## Proteins in extracellular vesicles isolated from pooled human blood plasma

Extracellular vesicles are membrane-bound particles released by cells into body fluids. Here they were isolated from pooled plasma of healthy human donors by size exclusion chromatography, which separates particles by size, and the vesicle-rich fractions were analysed by label-free mass spectrometry. Size exclusion also collects lipoprotein particles and abundant plasma proteins that elute with vesicles of similar size.

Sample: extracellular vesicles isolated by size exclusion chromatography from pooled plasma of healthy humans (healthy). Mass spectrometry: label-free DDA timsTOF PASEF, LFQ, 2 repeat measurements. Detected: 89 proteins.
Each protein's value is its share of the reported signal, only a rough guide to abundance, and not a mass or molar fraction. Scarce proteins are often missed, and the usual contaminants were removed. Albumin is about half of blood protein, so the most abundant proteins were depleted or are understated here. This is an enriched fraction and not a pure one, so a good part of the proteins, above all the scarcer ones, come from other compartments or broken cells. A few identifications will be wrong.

- APOB Apolipoprotein B-100 [P04114] [9%, known location: cytoplasm and secreted]
- IGLC1/IGLL5 Immunoglobulin lambda-1 light chain [P0DOX8] [8.3%, known location: secreted and cell membrane]
- FGA Fibrinogen alpha chain [P02671] [8.2%, known location: secreted]
- FGB Fibrinogen beta chain [P02675] [8.2%, known location: secreted]
- IGKC Immunoglobulin kappa constant [P01834] [7.4%, known location: secreted and cell membrane]
- FGG Fibrinogen gamma chain [P02679] [7%, known location: secreted]
- IGHM Immunoglobulin heavy constant mu [P01871] [5.3%, known location: secreted and cell membrane]
- A2M Alpha-2-macroglobulin [P01023] [5.2%, known location: secreted]
- HP Haptoglobin [P00738] [4%, known location: secreted]
- ALB Albumin [P02768] [3.2%, known location: secreted]
- APOE Apolipoprotein E [P02649] [3%, known location: secreted and extracellular space]
- IGHG1 Immunoglobulin gamma-1 heavy chain [P0DOX5] [3%, known location: secreted and cell membrane]
- VWF von Willebrand factor [P04275] [2.9%, known location: secreted and extracellular space]
- APOC3 Apolipoprotein C-III [P02656] [2.8%, known location: secreted]
- APOA1 Apolipoprotein A-I [P02647] [1.6%, known location: secreted]
- C4BPA C4b-binding protein alpha chain [P04003] [1.2%, known location: secreted]
- C1QA Complement C1q subcomponent subunit A [P02745] [1.2%, known location: secreted and cell surface]
- C1QB Complement C1q subcomponent subunit B [P02746] [1.1%, known location: secreted and cell surface]
- IGHG2 Immunoglobulin heavy constant gamma 2 [P01859] [1%, known location: secreted and cell membrane]
- FN1 Fibronectin [P02751] [0.89%, known location: secreted and extracellular space]
- CD5L CD5 antigen-like [O43866] [0.89%, known location: secreted and cytoplasm]
- IGHG3 Immunoglobulin heavy constant gamma 3 [P01860] [0.78%, known location: secreted and cell membrane]
- HBA1 Hemoglobin subunit alpha [P69905] [0.77%]
- C4BPB C4b-binding protein beta chain [P20851] [0.71%, known location: secreted]
- LGALS3BP Galectin-3-binding protein [Q08380] [0.64%, known location: secreted and extracellular space]
- ACTB Actin, cytoplasmic 1 [P60709] [0.62%, known location: cytoplasm and cytoskeleton]
- APOA2 Apolipoprotein A-II [P02652] [0.61%, known location: secreted]
- HBB Hemoglobin subunit beta [P68871] [0.6%]
- PROS1 Vitamin K-dependent protein S [P07225] [0.58%, known location: secreted]
- IGHG4 Immunoglobulin heavy constant gamma 4 [P01861] [0.55%, known location: secreted and cell membrane]
- JCHAIN Immunoglobulin J chain [P01591] [0.51%, known location: secreted]
- APOL1 Apolipoprotein L1 [O14791] [0.46%, known location: secreted]
- FCGBP IgGFc-binding protein [Q9Y6R7] [0.46%, known location: secreted]
- APOC2 Apolipoprotein C-II [P02655] [0.41%, known location: secreted]
- APOC1 Apolipoprotein C-I [P02654] [0.39%, known location: secreted]
- CLU Clusterin [P10909] [0.35%, known location: secreted and cytoplasm]
- C1R Complement C1r subcomponent [P00736] [0.32%, known location: secreted and cell surface]
- IGHA1 Immunoglobulin heavy constant alpha 1 [P01876] [0.29%, known location: secreted and cell membrane]
- IGLC2/IGLC3/IGLC6 Immunoglobulin lambda constant 2 [P0DOY2] [0.29%, known location: secreted and cell membrane]
- CFH Complement factor H [P08603] [0.28%, known location: secreted]
- C3 Complement C3 [P01024] [0.23%, known location: secreted and cell surface]
- C4A/C4B Complement C4-A [P0C0L4] [0.23%, known location: secreted and synapse]
- APOC4 Apolipoprotein C-IV [P55056] [0.22%, known location: secreted]
- FCN3 Ficolin-3 [O75636] [0.22%, known location: secreted]
- SERPINA1 Alpha-1-antitrypsin [P01009] [0.21%, known location: secreted and endoplasmic reticulum]
- TF Serotransferrin [P02787] [0.21%, known location: secreted]
- HPR Haptoglobin-related protein [P00739] [0.2%, known location: secreted]
- SAA4 Serum amyloid A-4 protein [P35542] [0.18%, known location: secreted]
- IGHV3-74 Immunoglobulin heavy variable 3-74 [A0A0B4J1X5] [0.18%, known location: secreted and cell membrane]
- ITIH2 Inter-alpha-trypsin inhibitor heavy chain H2 [P19823] [0.18%, known location: secreted]
- ORM2 Alpha-1-acid glycoprotein 2 [P19652] [0.18%, known location: secreted]
- IGKV4-1 Immunoglobulin kappa variable 4-1 [P06312] [0.16%, known location: secreted and cell membrane]
- CFP Properdin [P27918] [0.15%, known location: secreted]
- THBS1 Thrombospondin-1 [P07996] [0.15%, known location: secreted and cell surface]
- TMSB4X Thymosin beta-4 [P62328] [0.15%, known location: cytoplasm and cytoskeleton]
- C1QC Complement C1q subcomponent subunit C [P02747] [0.14%, known location: secreted and cell surface]
- C1S Complement C1s subcomponent [P09871] [0.12%, known location: secreted and cell surface]
- TLN1 Talin-1 [Q9Y490] [0.11%, known location: cell projection and ruffle membrane]
- PON1 Serum paraoxonase/arylesterase 1 [P27169] [0.11%, known location: secreted and extracellular space]
- TPM4/TPM3 Tropomyosin alpha-4 chain [P67936] [0.1%, known location: cytoplasm and cytoskeleton]
- APOA4 Apolipoprotein A-IV [P06727] [0.095%, known location: secreted]
- PPBP Platelet basic protein [P02775] [0.094%, known location: secreted]
- SLC4A1 Band 3 anion transport protein [P02730] [0.09%, known location: cell membrane and basolateral cell membrane]
- PPIA Peptidyl-prolyl cis-trans isomerase A [P62937] [0.087%, known location: cytoplasm and secreted]
- LPA Apolipoprotein(a) [P08519] [0.086%]
- MYH9 Myosin-9 [P35579] [0.085%, known location: cytoplasm and cytoskeleton]
- ITGA2B Integrin alpha-IIb [P08514] [0.075%, known location: membrane]
- AMBP Protein AMBP [P02760] [0.071%, known location: secreted and endoplasmic reticulum]
- ITIH1 Inter-alpha-trypsin inhibitor heavy chain H1 [P19827] [0.069%, known location: secreted]
- FLNA Filamin-A [P21333] [0.064%, known location: cytoplasm and cell cortex]
- APOD Apolipoprotein D [P05090] [0.064%, known location: secreted]
- ACTN1 Alpha-actinin-1 [P12814] [0.062%, known location: cytoplasm and cytoskeleton]
- IGKV3-20/IGKV3D-20 Immunoglobulin kappa variable 3-20 [P01619] [0.06%, known location: secreted and cell membrane]
- TNC Tenascin [P24821] [0.059%, known location: secreted and extracellular space]
- FCN2 Ficolin-2 [Q15485] [0.059%, known location: secreted]
- P0DOX2 Immunoglobulin alpha-2 heavy chain [0.057%, known location: secreted and cell membrane]
- YWHAZ 14-3-3 protein zeta/delta [P63104] [0.054%, known location: cytoplasm and melanosome]
- CP Ceruloplasmin [P00450] [0.049%, known location: secreted]
- TTR Transthyretin [P02766] [0.048%, known location: secreted and cytoplasm]
- RAP1B/RAP1A/RAP1BL Ras-related protein Rap-1b [P61224] [0.045%, known location: cell membrane and cytoplasm]
- IGLV4-69 Immunoglobulin lambda variable 4-69 [A0A075B6H9] [0.039%, known location: secreted and cell membrane]
- SSC5D Soluble scavenger receptor cysteine-rich domain-containing protein SSC5D [A1L4H1] [0.038%, known location: secreted and cytoplasm]
- GAPDH Glyceraldehyde-3-phosphate dehydrogenase [P04406] [0.027%, known location: cytoplasm and cytosol]
- IGLV5-39/IGLV5-45 Immunoglobulin lambda variable 5-39 [A0A0G2JS06] [0.027%, known location: secreted and cell membrane]
- ITGB3 Integrin beta-3 [P05106] [0.025%, known location: cell membrane and cell projection]
- HRG Histidine-rich glycoprotein [P04196] [0.024%, known location: secreted]
- CAVIN2 Caveolae-associated protein 2 [O95810] [0.015%, known location: cytoplasm and cytosol]
- JUP Junction plakoglobin [P14923] [0.012%, known location: cell junction and adherens junction]
- PCYOX1 Prenylcysteine oxidase 1 [Q9UHG3] [0.012%, known location: lysosome]

The most abundant proteins are plasma components rather than vesicle-specific markers: apolipoproteins (APOB, APOE, APOC3, APOA1), fibrinogen chains, immunoglobulins and complement C1q and C4b-binding protein. These reflect lipoproteins and plasma proteins co-isolated with the vesicles. Hemoglobin chains and the red cell anion exchanger band 3 (SLC4A1) point to some red blood cell material. The replicates are technical repeats of one pooled sample from three donors, not separate individuals.